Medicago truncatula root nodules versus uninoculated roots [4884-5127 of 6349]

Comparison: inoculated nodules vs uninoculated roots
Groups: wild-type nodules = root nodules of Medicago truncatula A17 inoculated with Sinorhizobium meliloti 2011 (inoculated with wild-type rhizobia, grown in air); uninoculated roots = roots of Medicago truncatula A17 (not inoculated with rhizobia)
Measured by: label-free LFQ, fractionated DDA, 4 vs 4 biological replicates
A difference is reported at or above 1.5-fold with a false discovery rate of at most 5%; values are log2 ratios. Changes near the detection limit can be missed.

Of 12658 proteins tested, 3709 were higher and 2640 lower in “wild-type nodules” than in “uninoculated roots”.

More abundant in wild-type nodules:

| id | protein id | name | organism | log2 ratio | same direction in | q |
| --- | --- | --- | --- | --- | --- | --- |
| A0A072TPY8 | A0A072TPY8 | UNE1-like protein | Medicago truncatula | +0.9 | 4/4 | 0.008 |
| G7JTA4 | G7JTA4 | SRP40, carboxy-terminal domain protein | Medicago truncatula | +0.9 | 4/4 | 0.0005 |
| A0A072U387 | A0A072U387 | Putative Zinc finger, RanBP2-type, splicing factor, SPF45 | Medicago truncatula | +0.9 | 4/4 | 0.0008 |
| 25499226 | A0A072U2F3 | Poly [ADP-ribose] polymerase | Medicago truncatula | +0.9 | 4/4 | 0.002 |
| 25496436 | A0A072UAX9 | Putative P-loop containing nucleoside triphosphate hydrolase | Medicago truncatula | +0.9 | 4/4 | 0.0009 |
| 11425714 | G7JKT4 | Galactose-binding protein | Medicago truncatula | +0.9 | 4/4 | 0.001 |
| 25499231 | A0A072U2F6 | Putative signal recognition particle, SRP19 subunit | Medicago truncatula | +0.9 | 4/4 | 0.002 |
| A0A072V0E3 | A0A072V0E3 | p-loop nucleoside triphosphate hydrolase superfamily protein | Medicago truncatula | +0.9 | 4/4 | 0.003 |
| A2Q2Z4 | A2Q2Z4 | Mitochondrial fission 1 protein | Medicago truncatula | +0.9 | 4/4 | 0.006 |
| 11432260 | A2Q3G0 | DnaJ heat shock amino-terminal domain protein | Medicago truncatula | +0.9 | 4/4 | 0.002 |
| 11438540 | G7LE41 | Pmr5/Cas1p GDSL/SGNH-like acyl-esterase family protein | Medicago truncatula | +0.9 | 4/4 | 0.001 |
| 25481896 | A0A072VCN6 | Uncharacterized protein | Medicago truncatula | +0.9 | 4/4 | 0.04 |
| G7K8I2 | G7K8I2 | RNA helicase | Medicago truncatula | +0.9 | 4/4 | 0.006 |
| 11410884 | G7L2C7 | 60S ribosomal protein L7 | Medicago truncatula | +0.9 | 4/4 | 0.003 |
| 11439466 | G7J9L5 | EF-hand pair protein | Medicago truncatula | +0.9 | 4/4 | 0.005 |
| MTR_2g102283 | A0A072VN57 | Group 1 family glycosyltransferase | Medicago truncatula | +0.9 | 4/4 | 0.003 |
| 11408126 | G7ITP8 | Protein HIRA | Medicago truncatula | +0.9 | 4/4 | 0.001 |
| A0A072TUF6 | A0A072TUF6 | p-loop nucleoside triphosphate hydrolase superfamily protein | Medicago truncatula | +0.9 | 4/4 | 0.002 |
| 11408011 | G7I8R4 | 60S ribosomal protein L18-3 | Medicago truncatula | +0.9 | 4/4 | 0.0006 |
| 11412377 | G7L862 | Putative RNA methyltransferase bin3, bin3-type S-adenosyl-L-methionine binding protein | Medicago truncatula | +0.9 | 4/4 | 0.01 |
| MTR_1g114270 | G7IE83 | DUF810 family protein | Medicago truncatula | +0.9 | 4/4 | 0.0006 |
| 25500774 | G7ZYQ6 | Eukaryotic translation initiation factor 1A | Medicago truncatula | +0.9 | 4/4 | 0.005 |
| G7IAU4 | G7IAU4 | Sulfhydryl oxidase | Medicago truncatula | +0.9 | 4/4 | 0.0002 |
| 11406449 | G7IQ42 | Nuclear inhibitor of protein phosphatase | Medicago truncatula | +0.8 | 4/4 | 0.008 |
| G7IQH3 | G7IQH3 | Putative hydrolase | Medicago truncatula | +0.8 | 4/4 | 0.001 |
| 25487504 | A0A072VBG9 | Putative transcription factor C3H family | Medicago truncatula | +0.8 | 4/4 | 0.006 |
| G7JTY2 | G7JTY2 | Homeodomain transcriptional regulator | Medicago truncatula | +0.8 | 4/4 | 0.002 |
| MaT6 | F4ZG55 | HXXXD-type acyl-transferase family protein | Medicago truncatula | +0.8 | 4/4 | 0.006 |
| 25493345 | A0A072UNQ2 | Alpha amino-terminal protein methyltransferase | Medicago truncatula | +0.8 | 4/4 | 0.001 |
| 25499111 | A0A072U218 | Preprotein translocase subunit SecY | Medicago truncatula | +0.8 | 4/4 | 0.007 |
| 25491955 | A0A072UIB0 | Putative non-specific serine/threonine protein kinase transcription factor C2H2 family | Medicago truncatula | +0.8 | 4/4 | 0.001 |
| 11413574 | G7IXZ5 | DUF1296 family protein | Medicago truncatula | +0.8 | 3/3 | 0.05 |
| 25496243 | A0A072U8A9 | Receptor-like protein | Medicago truncatula | +0.8 | 4/4 | 0.04 |
| A0A072VMY4 | A0A072VMY4 | Histone-lysine N-methyltransferase | Medicago truncatula | +0.8 | 4/4 | 0.009 |
| 11434181 | G7KYP9 | Protein YIPF | Medicago truncatula | +0.8 | 4/4 | 0.0006 |
| 11424811 | G7K139 | LRR receptor-like kinase family protein | Medicago truncatula | +0.8 | 4/4 | 0.02 |
| A0A072VG58 | A0A072VG58 | Putative FAD/NAD(P)-binding domain-containing protein | Medicago truncatula | +0.8 | 4/4 | 0.007 |
| G7JNK9 | G7JNK9 | Putative sas10 domain-containing protein | Medicago truncatula | +0.8 | 4/4 | 0.006 |
| A0A072V4Z9 | A0A072V4Z9 | Putative starch synthase | Medicago truncatula | +0.8 | 4/4 | 0.001 |
| 25501782 | A0A072TTW9 | Putative transcription factor C2H2 family | Medicago truncatula | +0.8 | 4/4 | 0.02 |
| MTR_7g110640 | G7KUM1 | Protein transport protein SEC23 | Medicago truncatula | +0.8 | 4/4 | 0.0007 |
| 25492826 | I3T063 | 60S ribosomal protein L7a | Medicago truncatula | +0.8 | 4/4 | 0.0003 |
| A0A072TWB7 | A0A072TWB7 | Substrate carrier family protein | Medicago truncatula | +0.8 | 3/3 | 0.01 |
| 11442894 | G7JUZ3 | DEAD-box ATP-dependent RNA helicase 29 | Medicago truncatula | +0.8 | 4/4 | 0.0009 |
| 11426822 | G7J434 | Ubiquitin-fold modifier-conjugating enzyme 1 | Medicago truncatula | +0.8 | 4/4 | 0.004 |
| A0A072UUB8 | A0A072UUB8 | Oligopeptide transporter OPT family protein | Medicago truncatula | +0.8 | 4/4 | 0.003 |
| 25500436 | I3S8G5 | Putative nucleotide-binding alpha-beta plait domain-containing protein | Medicago truncatula | +0.8 | 4/4 | 0.0005 |
| 11433487 | G7LBM3 | Putative hydroquinone glucosyltransferase | Medicago truncatula | +0.8 | 4/4 | 0.02 |
| A0A072V3H7 | A0A072V3H7 | Transmembrane and coiled-coil protein | Medicago truncatula | +0.8 | 4/4 | 0.005 |
| MTR_8g039530 | G7LGR8 | Inositol polyphosphate multikinase | Medicago truncatula | +0.8 | 4/4 | 0.002 |
| 25493300 | A0A072UZG5 | Methyltransferase/nucleic acid-binding protein | Medicago truncatula | +0.8 | 4/4 | 0.0002 |
| 11424029 | G7JH33 | NF-X1-type zinc finger protein NFXL1 | Medicago truncatula | +0.8 | 4/4 | 0.02 |
| 11445003 | G7IE75 | 50S ribosomal L18-like protein | Medicago truncatula | +0.8 | 4/4 | 0.04 |
| 11414150 | G7KWQ3 | Methyltransferase | Medicago truncatula | +0.8 | 4/4 | 0.03 |
| MTR_4g061670 | G7JSK2 | BTB/POZ domain plant protein | Medicago truncatula | +0.8 | 4/4 | 0.006 |
| G7J3A0 | G7J3A0 | Putative RNA recognition motif 2, nucleotide-binding alpha-beta plait domain-containing protein | Medicago truncatula | +0.8 | 4/4 | 0.009 |
| MTR_1g103730 | A0A072VPG7 | XS domain protein | Medicago truncatula | +0.8 | 4/4 | 0.02 |
| 11423591 | G7IS62 | Putative K domain-containing protein | Medicago truncatula | +0.8 | 4/4 | 0.0002 |
| 11417783 | G7IYF3 | Eukaryotic translation initiation factor 1A-like protein | Medicago truncatula | +0.8 | 4/4 | 0.006 |
| 25495576 | G7ZZ57 | Proline-rich spliceosome-associated family protein, putative | Medicago truncatula | +0.8 | 4/4 | 0.0008 |
| 25493936 | A0A072V1T7 | DNA mismatch repair MSH3-like protein | Medicago truncatula | +0.8 | 4/4 | 0.02 |
| 25482129 | A0A072VE77 | Putative CRAL-TRIO lipid binding domain, CRAL/TRIO domain-containing protein | Medicago truncatula | +0.8 | 4/4 | 0.007 |
| 25487434 | I3SZT9 | Multiprotein bridging factor 1b-like protein | Medicago truncatula | +0.8 | 4/4 | 0.02 |
| 11426496 | G7L9S6 | Putative glycerophosphodiester phosphodiesterase, protein kinase RLK-Pelle-LRK10L-2 family | Medicago truncatula | +0.8 | 4/4 | 0.002 |
| 11420703 | G7L8C7 | Putative transcription factor Trihelix family | Medicago truncatula | +0.8 | 4/4 | 0.001 |
| 11442155 | G7L4N3 | RNA polymerase II transcription mediators protein | Medicago truncatula | +0.8 | 4/4 | 0.009 |
| 11429504 | G7K7C0 | 60S ribosomal protein L13a | Medicago truncatula | +0.8 | 4/4 | 0.0009 |
| 11423747 | G7KEQ1 | Putative transcription factor WRKY family | Medicago truncatula | +0.8 | 4/4 | 0.03 |
| 11413629 | G7KDK7 | Nucleolar RNA-associated protein, putative | Medicago truncatula | +0.8 | 4/4 | 0.002 |
| G7JBG4 | G7JBG4 | Zn-finger, RanBP-type, containing protein | Medicago truncatula | +0.8 | 4/4 | 0.005 |
| A0A072UR08 | A0A072UR08 | Chromatin remodeling complex subunit | Medicago truncatula | +0.8 | 2/2 | 0.04 |
| G7JC21 | G7JC21 | FAD/NAD(P)-binding oxidoreductase family protein | Medicago truncatula | +0.8 | 4/4 | 0.0007 |
| 25501479 | A0A072TTK9 | Alpha-glucan water dikinase | Medicago truncatula | +0.8 | 4/4 | 0.0002 |
| A0A072VG04 | A0A072VG04 | Myb transcription factor | Medicago truncatula | +0.8 | 4/4 | 0.02 |
| 25486263 | Q7XYX7 | AKIN beta2 | Medicago truncatula | +0.8 | 4/4 | 0.006 |
| 25496775 | A0A072UB06 | Cyclin-dependent kinase | Medicago truncatula | +0.8 | 4/4 | 0.002 |
| 11430027 | G7KTR7 | Putative transcription factor interactor and regulator LIM family | Medicago truncatula | +0.8 | 4/4 | 0.0009 |
| 25484212 | I3T0T7 | Putative mitochondrial import receptor subunit Tom22 | Medicago truncatula | +0.8 | 4/4 | 0.01 |
| 11415129 | G7ID76 | TIME FOR coffee-like protein, putative | Medicago truncatula | +0.8 | 4/4 | 0.03 |
| A0A072ULP3 | A0A072ULP3 | S-acyltransferase | Medicago truncatula | +0.8 | 4/4 | 0.006 |
| 25492165 | A0A072UIX9 | Condensin complex subunit 2 | Medicago truncatula | +0.8 | 4/4 | 0.03 |
| A0A072V2W7 | A0A072V2W7 | Group 1 family glycosyltransferase | Medicago truncatula | +0.8 | 4/4 | 0.001 |
| G7K481 | G7K481 | Chaperone DnaJ domain protein | Medicago truncatula | +0.8 | 4/4 | 0.003 |
| A0A072USD5 | A0A072USD5 | tRNA-specific adenosine deaminase | Medicago truncatula | +0.8 | 4/4 | 0.002 |
| G7LIU3 | G7LIU3 | RNA recognition motif 1 in plant MEI2-like protein | Medicago truncatula | +0.8 | 4/4 | 0.0008 |
| G7KWP5 | G7KWP5 | Glucan synthase-like protein | Medicago truncatula | +0.8 | 4/4 | 0.002 |
| MTR_0288s0040 | A0A072TGQ9 | Alpha-1,4 glucan phosphorylase | Medicago truncatula | +0.8 | 4/4 | 0.0002 |
| A0A072UZ12 | A0A072UZ12 | Modifier OF SNC1 1, putative | Medicago truncatula | +0.8 | 4/4 | 0.004 |
| 11416229 | G7IT11 | Putative transcription factor WD40-like family | Medicago truncatula | +0.8 | 4/4 | 0.002 |
| MTR_1g061220 | A0A072VJ84 | Endonuclease/exonuclease/phosphatase family protein | Medicago truncatula | +0.8 | 4/4 | 0.004 |
| 11437429 | G7KMZ7 | CHY zinc finger protein | Medicago truncatula | +0.8 | 4/4 | 0.0005 |
| 11427011 | G7JA48 | DEAD-box ATP-dependent RNA helicase-like protein | Medicago truncatula | +0.8 | 4/4 | 0.001 |
| 11435530 | G7K6J4 | Putative PWWP domain-containing protein | Medicago truncatula | +0.8 | 4/4 | 0.002 |
| 25489685 | A0A072V0J2 | Protein disulfide-isomerase | Medicago truncatula | +0.8 | 4/4 | 0.004 |
| MTR_5g032140 | A0A072UF32 | Translation initiation factor IF-2 | Medicago truncatula | +0.8 | 4/4 | 0.001 |
| 25488116 | A0A072V7B5 | Chaperone DnaJ-domain protein | Medicago truncatula | +0.8 | 4/4 | 0.003 |
| G7J7E9 | G7J7E9 | Starch synthase, chloroplastic/amyloplastic | Medicago truncatula | +0.8 | 4/4 | 0.002 |
| G7JBA9 | G7JBA9 | NF-X1-type zinc finger protein NFXL2 | Medicago truncatula | +0.8 | 4/4 | 0.002 |
| 11432035 | G7KTM4 | DEAD-box ATP-dependent RNA helicase-like protein | Medicago truncatula | +0.8 | 4/4 | 0.0004 |
| MTR_2g062610 | G7IQQ9 | Carboxyl-terminal peptidase | Medicago truncatula | +0.8 | 4/4 | 0.02 |
| MTR_7g110310 | G7KUJ1 | S-adenosylmethionine synthase | Medicago truncatula | +0.8 | 4/4 | 0.0006 |
| G7J3L8 | G7J3L8 | OSBP(Oxysterol-binding protein)-related protein 1C | Medicago truncatula | +0.8 | 4/4 | 0.002 |
| A0A072V2D5 | A0A072V2D5 | Chromatin remodeling factor, putative | Medicago truncatula | +0.8 | 4/4 | 0.0006 |
| 25485314 | A0A072W136 | Pre-mRNA-processing 40A-like protein | Medicago truncatula | +0.8 | 4/4 | 0.0004 |
| 11415877 | G7J322 | Glutaredoxin-like protein | Medicago truncatula | +0.8 | 4/4 | 0.007 |
| MTR_3g084300 | G7JAR6 | DNA repair protein RAD50 | Medicago truncatula | +0.8 | 4/4 | 0.0005 |
| A0A072TVP5 | A0A072TVP5 | FTSH extracellular protease family protein | Medicago truncatula | +0.8 | 4/4 | 0.001 |
| 11407765 | G7JDY9 | DNA helicase | Medicago truncatula | +0.8 | 4/4 | 0.002 |
| 11406364 | G7JIW9 | Cwf15/cwc15 cell cycle control protein | Medicago truncatula | +0.8 | 4/4 | 0.009 |
| 11425208 | G7J913 | 2OG-Fe(II) oxygenase family oxidoreductase | Medicago truncatula | +0.8 | 4/4 | 0.02 |
| 11436580 | G7LBN4 | DnaJ-class molecular chaperone | Medicago truncatula | +0.8 | 4/4 | 0.005 |
| G7KKX1 | G7KKX1 | Putative K domain-containing protein | Medicago truncatula | +0.8 | 4/4 | 0.0002 |
| G7IF88 | G7IF88 | Putative adenosinetriphosphatase | Medicago truncatula | +0.8 | 4/4 | 0.0003 |
| A0A072UXF8 | A0A072UXF8 | Putative Zinc finger, RanBP2-type, nucleotide-binding alpha-beta plait domain-containing protein | Medicago truncatula | +0.8 | 4/4 | 0.004 |
| cmk | cmk | Putative cytidylate kinase (CMP kinase) | Sinorhizobium meliloti | +0.8 | 4/4 | 0.005 |
| 25500330 | A0A072TL81 | Cytochrome P450 family 88 protein | Medicago truncatula | +0.8 | 4/4 | 0.006 |
| 11423198 | G7L537 | Putative nucleotide-binding alpha-beta plait domain-containing protein | Medicago truncatula | +0.8 | 4/4 | 0.0002 |
| 25493044 | A0A072UME8 | ATP synthase F1 complex assembly factor | Medicago truncatula | +0.8 | 4/4 | 0.005 |
| ACPD | Q4U601 | Acyl-[acyl-carrier-protein] desaturase | Medicago truncatula | +0.8 | 4/4 | 0.005 |
| 25483673 | A0A072VUX7 | MD-like lipid recognition domain protein/ML domain protein | Medicago truncatula | +0.8 | 4/4 | 0.03 |
| MTR_3g107920 | G7JBP6 | 50S ribosomal protein L4, bacterial/organelle protein | Medicago truncatula | +0.8 | 4/4 | 0.003 |
| 11418639 | G7IAX9 | PRLI-interacting factor A | Medicago truncatula | +0.8 | 4/4 | 0.02 |

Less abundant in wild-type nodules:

| id | accession | protein name | log2 ratio | same direction in | q |
| --- | --- | --- | --- | --- | --- |
| 25495155 | A0A072U545 | 50S ribosomal protein L7/L12 | -0.9 | 4/4 | 0.0003 |
| G7JTA1 | G7JTA1 | Choline monooxygenase | -0.9 | 4/4 | 0.0008 |
| 11423074 | G7K7B3 | Ca(2+)-dependent nuclease-like protein | -0.9 | 4/4 | 0.0006 |
| MTR_6g015780 | A0A072U7M0 | RALF | -0.9 | 3/3 | 0.03 |
| A0FK62 | A0FK62 | Alfin-like transcription factor | -0.9 | 4/4 | 0.03 |
| 25481710 | A0A072TCK6 | Disease resistance protein (CC-NBS-LRR class) family protein | -0.9 | 2/2 | 0.04 |
| 11439557 | G7JGP9 | Cytosol aminopeptidase family protein | -0.9 | 4/4 | 0.0004 |
| 25487515 | A0A072VBH8 | Arogenate dehydratase | -0.9 | 4/4 | 0.003 |
| 11405773 | G7KDB9 | Hydroxyacylglutathione hydrolase | -0.9 | 4/4 | 0.0003 |
| G7JC45 | G7JC45 | E3 ubiquitin-protein ligase RGLG2-like protein | -0.9 | 4/4 | 0.001 |
| 11446988 | G7JPP9 | Acyl-CoA thioesterase, putative | -0.9 | 4/4 | 0.0005 |
| 25479420 | A0A072TJQ1 | Equilibrative nucleoside transporter 6 | -0.9 | 4/4 | 0.006 |
| Q32YB5 | Q32YB5 | AGC family Serine/Threonine kinase family protein | -0.9 | 4/4 | 0.04 |
| G7IAZ5 | G7IAZ5 | Pti1-like kinase | -0.9 | 4/4 | 0.0002 |
| G7IQ64 | G7IQ64 | Uncharacterized protein | -0.9 | 4/4 | 0.006 |
| 11419743 | Q06YR3 | isoflavone 7-O-methyltransferase | -0.9 | 4/4 | 0.004 |
| 25488672 | I3S3P3 | LRR and ubiquitin-like domain plant-like protein | -0.9 | 4/4 | 0.0002 |
| 11442078 | G7KX22 | Peroxidase | -0.9 | 4/4 | 0.0007 |
| A0A072VVP3 | A0A072VVP3 | Four ACT domain ACT domain protein which protein | -0.9 | 4/4 | 0.0007 |
| G7JLE4 | G7JLE4 | SNF1-related kinase regulatory subunit gamma 1 | -0.9 | 4/4 | 0.0008 |
| 11443205 | G7JPU6 | NAD-dependent aldehyde dehydrogenase family protein | -0.9 | 4/4 | 0.002 |
| 11432418 | G7LBM5 | Phosphoglycerate mutase family protein | -0.9 | 4/4 | 0.0002 |
| 11406190 | G7IH11 | Galactose oxidase/kelch repeat protein | -0.9 | 4/4 | 6e-05 |
| 11414418 | G7IKU6 | Ferredoxin--NADP reductase, chloroplastic | -0.9 | 4/4 | 0.006 |
| Q9SC91 | Q9SC91 | Glutamate-ammonia ligase-like protein | -0.9 | 4/4 | 0.0007 |
| 11440461 | G7J9S0 | Peroxidase | -0.9 | 4/4 | 0.03 |
| 11415540 | G7JXS2 | Protein DETOXIFICATION | -0.9 | 4/4 | 0.0009 |
| 11430468 | G7J3A9 | Armadillo/beta-catenin repeat protein | -0.9 | 4/4 | 0.02 |
| 11427740 | G7IRM9 | Equilibrative nucleoside transporter 6 | -0.9 | 4/4 | 0.004 |
| 25500955 | A0A072TP59 | Glycosyl hydrolase family 16 xyloglucan endotransglycosylase | -0.9 | 3/3 | 0.01 |
| G7L1V2 | G7L1V2 | Aldo/keto reductase family oxidoreductase | -0.9 | 4/4 | 0.0003 |
| MTR_1g054665 | A0A072VUJ8 | Histone-lysine N-methyltransferase | -0.9 | 2/2 | 0.05 |
| G7KN03 | G7KN03 | Serine/Threonine kinase family protein | -0.9 | 4/4 | 0.0007 |
| 11410196 | G7IL22 | 30S ribosomal protein S1 | -0.9 | 4/4 | 0.0004 |
| 11419168 | G7ICC9 | Armadillo/beta-catenin-like repeat protein | -0.9 | 4/4 | 0.003 |
| G7JYY1 | G7JYY1 | Amine oxidase | -0.9 | 4/4 | 0.02 |
| I3SH29 | I3SH29 | Inorganic pyrophosphatase protein | -0.9 | 4/4 | 0.005 |
| G7I4T2 | G7I4T2 | Peroxisomal membrane 22 kDa (Mpv17/PMP22) family protein | -0.9 | 4/4 | 0.05 |
| 25483401 | I3SB39 | Putative small GTPase superfamily, P-loop containing nucleoside triphosphate hydrolase | -0.9 | 4/4 | 0.003 |
| MTR_7g024460 | G7KWV3 | Protein-serine/threonine kinase | -0.9 | 4/4 | 0.0002 |
| 11415919 | G7IJT4 | Peroxidase | -0.9 | 4/4 | 0.0008 |
| G7IKA6 | G7IKA6 | GDSL-like lipase/acylhydrolase | -0.9 | 4/4 | 0.003 |
| 25494054 | A0A072UQZ0 | Glycosyltransferase | -0.9 | 4/4 | 0.0006 |
| 11426743 | G7K383 | Glycosyltransferase | -0.9 | 4/4 | 0.008 |
| MTR_5g083740 | G7K7B5 | PLAC8 family protein | -0.9 | 4/4 | 0.003 |
| 11431420 | G7IUE0 | LRR receptor-like kinase family protein | -0.9 | 4/4 | 0.0003 |
| 11412506 | G7KKZ4 | Putative GOSR2/Membrin/Bos1 | -0.9 | 4/4 | 0.0003 |
| 25495171 | A0A072U531 | Protein farnesyltransferase subunit beta | -0.9 | 4/4 | 0.002 |
| 11414335 | G7J683 | LRR receptor-like kinase | -0.9 | 4/4 | 0.0009 |
| A0A072VC51 | A0A072VC51 | Glutamate receptor | -0.9 | 2/2 | 0.01 |
| 11446715 | G7JQ41 | Putative plant SNARE-like protein | -0.9 | 4/4 | 0.0006 |
| 11410237 | G7I2W8 | Uncharacterized protein | -0.9 | 4/4 | 0.007 |
| G7I6Z2 | G7I6Z2 | AFG1-family ATPase | -0.9 | 4/4 | 0.01 |
| 11411447 | G7KFA7 | Putative ribonuclease T(2) | -0.9 | 4/4 | 0.004 |
| A0A072V210 | A0A072V210 | Glycoside hydrolase family 18 protein | -0.9 | 3/3 | 0.009 |
| A0A072UEX7 | A0A072UEX7 | Neutral alpha-glucosidase | -0.9 | 4/4 | 0.0008 |
| 25485013 | A0A072VQA6 | Cytochrome P450 family protein | -0.9 | 4/4 | 0.005 |
| 11406671 | G7JAP4 | Coronatine-insensitive protein | -0.9 | 4/4 | 0.0001 |
| G7JUJ2 | G7JUJ2 | Cytochrome b5-like heme/steroid-binding domain protein | -0.9 | 4/4 | 0.0005 |
| 11437926 | G7J870 | Probable 6-phosphogluconolactonase | -0.9 | 4/4 | 0.001 |
| MTR_7g021000 | A0A072TYF1 | Disease resistance protein (CC-NBS-LRR class) family protein | -0.9 | 3/3 | 0.01 |
| 11415199 | G7KYU1 | Receptor-like kinase plant | -0.9 | 4/4 | 0.001 |
| 11437730 | G7JVC5 | NADH-cytochrome b5 reductase | -0.9 | 4/4 | 0.001 |
| MTR_7g115350 | A0A072U5Z8 | Putative Zein-binding domain-containing protein | -0.9 | 4/4 | 0.002 |
| G7L2W7 | G7L2W7 | c-Myc-binding-like protein | -0.9 | 4/4 | 0.004 |
| 25484618 | A0A072VNI7 | Plastid transcriptionally active protein | -0.9 | 4/4 | 0.008 |
| 11425223 | G7KYI4 | S-(hydroxymethyl)glutathione dehydrogenase | -0.9 | 4/4 | 0.0001 |
| rps8 | S4SZP6 | Ribosomal protein S8 | -0.9 | 4/4 | 0.003 |
| A0A072UT21 | A0A072UT21 | Metal-dependent protein hydrolase | -0.9 | 4/4 | 0.001 |
| A0A072UUQ5 | A0A072UUQ5 | NAD(P)H dehydrogenase B2 | -0.9 | 4/4 | 0.0004 |
| 11410288 | B7FGQ6 | 4-hydroxy-4-methyl-2-oxoglutarate aldolase | -0.9 | 4/4 | 0.003 |
| G7KY75 | G7KY75 | LRR receptor-like kinase | -0.9 | 4/4 | 0.0009 |
| MTR_5g089900 | G7K368 | Regulator of chromosome condensation (RCC1) family protein | -0.9 | 4/4 | 0.01 |
| MTR_1g094010 | G7I4Z4 | Phosphoenolpyruvate carboxylase | -0.9 | 4/4 | 0.0002 |
| A0A072UP47 | A0A072UP47 | ERD (Early-responsive to dehydration stress) family protein | -0.9 | 4/4 | 0.002 |
| 11422205 | Q2HRI0 | 2-oxoglutarate-dependent dioxygenase | -0.9 | 4/4 | 0.02 |
| MTR_7g088740 | G7L4U3 | 4-alpha-glucanotransferase DPE2 | -0.9 | 4/4 | 0.0004 |
| 11417961 | G7LFN9 | NB-ARC domain disease resistance protein | -0.9 | 4/4 | 0.005 |
| 11418083 | B7FMT6 | Putative rab5-interacting protein family | -0.9 | 4/4 | 0.004 |
| 11421342 | A5H2U6 | High affinity inorganic phosphate transporter | -0.9 | 4/4 | 0.0004 |
| G7ID56 | G7ID56 | Binding protein | -0.9 | 4/4 | 0.002 |
| 25485608 | A0A072VRS6 | D-glycerate dehydrogenase/hydroxypyruvate reductase | -0.9 | 4/4 | 0.001 |
| 11416007 | G7KN60 | Putative small GTPase superfamily, P-loop containing nucleoside triphosphate hydrolase | -0.9 | 4/4 | 0.0004 |
| 25500637 | A0A072TMZ6 | Methyltransferase, putative | -0.9 | 4/4 | 0.02 |
| 25493413 | A0A072UQU8 | ATP-dependent zinc metalloprotease FTSH protein | -0.9 | 4/4 | 0.0007 |
| 11439043 | G7KZG9 | Inosine-5-monophosphate dehydrogenase | -0.9 | 4/4 | 0.0006 |
| 25490374 | A0A072UTV7 | Carboxypeptidase | -0.9 | 4/4 | 0.0004 |
| 25497697 | A0A072TYG8 | Beta-hexosaminidase | -0.9 | 4/4 | 0.0004 |
| 11428337 | G7IF04 | Peroxidase | -0.9 | 4/4 | 0.01 |
| 25493549 | A0A072UPD9 | Putative tetraspanin/Peripherin | -0.9 | 4/4 | 0.005 |
| 11442660 | G7KG44 | AT-hook motif nuclear-localized protein | -0.9 | 4/4 | 0.002 |
| A0A072TTT0 | A0A072TTT0 | Macronuclear actin | -0.9 | 2/2 | 0.05 |
| B7FLD4 | B7FLD4 | Putative nucleotidyltransferase | -0.9 | 4/4 | 0.007 |
| 11406279 | G7K590 | ADP-ribosylation factor-like protein A1D | -0.9 | 4/4 | 0.001 |
| 11409052 | G7JP01 | Plant invertase/pectin methylesterase inhibitor | -0.9 | 4/4 | 0.006 |
| 11439434 | G7KJV4 | Ectonucleotide pyrophosphatase/phosphodiesterase | -0.9 | 4/4 | 0.0006 |
| MTR_8g090125 | A0A072U4R3 | Calcium-transporting ATPase | -0.9 | 4/4 | 0.0005 |
| 11411774 | G7KXT0 | SNARE associated family protein | -0.9 | 4/4 | 0.01 |
| 11433110 | B7FJM0 | Peptidyl-prolyl cis-trans isomerase E-like protein | -0.9 | 4/4 | 0.004 |
| 25494472 | G7ZVA3 | C2 domain protein | -0.9 | 4/4 | 0.002 |
| G7LIP4 | G7LIP4 | Acyl-activating enzyme 17, peroxisomal protein, putative | -0.9 | 4/4 | 0.001 |
| A0A072TV64 | A0A072TV64 | Plant synaptotagmin | -0.9 | 4/4 | 0.01 |
| 25485685 | A0A072VR32 | LRR receptor-like kinase | -0.9 | 4/4 | 0.0003 |
| G7IC27 | G7IC27 | Elongation factor 1-alpha | -0.9 | 4/4 | 0.009 |
| 25493780 | A0A072US54 | PPR containing plant-like protein | -0.9 | 4/4 | 0.004 |
| 25485115 | A0A072W0C8 | ATP sulfurylase | -0.9 | 4/4 | 0.006 |
| A0A072TPW7 | A0A072TPW7 | Phosphoenolpyruvate carboxylase | -0.9 | 4/4 | 0.0008 |
| A0A072VDN8 | A0A072VDN8 | DUF1350 family protein | -0.9 | 4/4 | 0.001 |
| 11438320 | G7IP39 | Plastid transcriptionally active protein | -0.9 | 4/4 | 0.004 |
| 11446585 | G7JS16 | Oleosin | -0.9 | 4/4 | 0.02 |
| A0A072VPU6 | A0A072VPU6 | Putative amino acid transporter, transmembrane domain-containing protein | -0.9 | 4/4 | 0.03 |
| 11406014 | B7FHB0 | ATP synthase G subunit family protein | -0.9 | 4/4 | 0.02 |
| 25485626 | A0A072VSK6 | FAD-dependent urate hydroxylase-like protein | -0.9 | 3/3 | 0.02 |
| G7JHH4 | G7JHH4 | Beta-glucosidase | -0.9 | 4/4 | 0.001 |
| A0A072VG45 | A0A072VG45 | Glucan endo-1,3-beta-glucosidase-like protein | -0.9 | 4/4 | 0.001 |
| 11426409 | G7I850 | Lipoxygenase | -0.9 | 4/4 | 0.0001 |
| 25492154 | A0A072UJ41 | Dienelactone hydrolase family protein | -0.9 | 4/4 | 0.0006 |
| G7L0K8 | G7L0K8 | Ion channel regulatory protein UNC-93 | -0.9 | 3/3 | 0.005 |
| 11442979 | G7L1J3 | Cationic amino acid transporter 2, vacuolar protein | -0.9 | 4/4 | 0.02 |
| 25489916 | A0A072V335 | MFP1 attachment factor-like protein | -0.8 | 4/4 | 0.03 |
| 25489841 | A0A072V0K8 | Alpha-galactosidase | -0.8 | 4/4 | 0.002 |
| 11426392 | G7I6T7 | Pre-mRNA processing protein PRP39, putative | -0.8 | 4/4 | 0.0009 |